**Arabidopsis thaliana At1g49750 – At1g49750 [AT1G49750]**

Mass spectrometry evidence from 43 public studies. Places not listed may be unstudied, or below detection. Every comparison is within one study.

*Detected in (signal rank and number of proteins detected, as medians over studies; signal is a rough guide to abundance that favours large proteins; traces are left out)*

* whole plant | rank 500 of 4600 (5 studies, 140 to 3900)
* leaf epidermis (Arabidopsis thaliana with Fusarium graminearum) | rank 570 of 3600 (1 study)
* leaf | rank 590 of 2500 (13 studies, middle half 340 to 780)
* leaf epidermis | rank 720 of 3700 (1 study)
* shoot | rank 910 of 6000 (3 studies, 830 to 2200)
* rosette | rank 890 of 3100 (4 studies, 420 to 1300)
* seedling | rank 1400 of 4100 (10 studies, middle half 1200 to 1800)
* seedling (Arabidopsis thaliana with Actinacidiphila bryophytorum) | rank 1300 of 2400 (1 study)
* seedling (Arabidopsis thaliana with Actinacidiphila cocklensis) | rank 1400 of 2400 (1 study)

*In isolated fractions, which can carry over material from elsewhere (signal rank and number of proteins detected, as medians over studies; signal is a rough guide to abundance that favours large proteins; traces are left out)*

* leaf, plasmodesmata | rank 4 of 150 (1 study)
* rosette, apoplast | rank 23 of 820 (1 study)
* leaf, cell wall | rank 48 of 2300 (1 study)
* leaf nuclei, nuclear extract | rank 75 of 1600 (1 study)
* inflorescence, nuclei-enriched extract | rank 770 of 3200 (1 study)

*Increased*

* pNHP2 line vs wild type, in leaves of 28-day-old Arabidopsis thaliana plants: 1.6-fold (n=3)
* snap33-1 mutant vs wild type, in 12-day-old Arabidopsis thaliana seedlings: 1.9-fold (n=3)
* var1-1 mutant vs wild type, under cold stress at 12 °C, in whole Arabidopsis thaliana plants: 2.1-fold (n=3)

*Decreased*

* simultaneous copper and iron deficiency vs control, in rosette leaves of hydroponically grown Arabidopsis thaliana Col-0 plants: 1.6-fold (n=4)
* gun1-101 clpc1 double mutant (20 days) vs wild type (11 days), in seedlings of Arabidopsis thaliana Col-0: 2.9-fold (n=3)
* 150 mM NaCl for 2 days vs untreated, in Col-0, in seedlings of Arabidopsis thaliana Col-0: 2.8-fold (n=3)
* lincomycin vs untreated, in Col-0, in 6-day-old Arabidopsis thaliana Col-0 seedlings: 2.2-fold (n=3)
* lincomycin vs untreated, in gun1-102 mutant, in 6-day-old Arabidopsis thaliana gun1-102 mutant seedlings: 3.3-fold (n=3)
* nitrogen starvation vs control with nitrogen, in Arabidopsis thaliana Col-0 plants: 6-fold (n=4)
* nitrogen starvation vs control with nitrogen, in atg5 knockout, in Arabidopsis thaliana plants: quantified only in atg5 control (n=4)
* nitrogen starvation vs control with nitrogen, in atg7 knockout, in Arabidopsis thaliana plants: 10-fold (n=4)
* nitrogen starvation vs control with nitrogen, in atg8 nine-gene mutant, in Arabidopsis thaliana plants: 15-fold (n=4)

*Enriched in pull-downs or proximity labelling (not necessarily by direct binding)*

* MKK2-TurboID pull-down vs TurboID alone, in streptavidin-enriched biotinylated proteins from aerial parts of estradiol-induced transgenic Arabidopsis thaliana plants: quantified only in MKK2-TurboID (n=3)
* AtGRP7 RNA bait pull-down vs empty beads, in AtGRP7 RNA-bait pull-downs from nuclear protein extract of Arabidopsis thaliana seedlings vs empty-bead pull-downs from nuclear protein extract of Arabidopsis thaliana seedlings: 3.6-fold (n=4)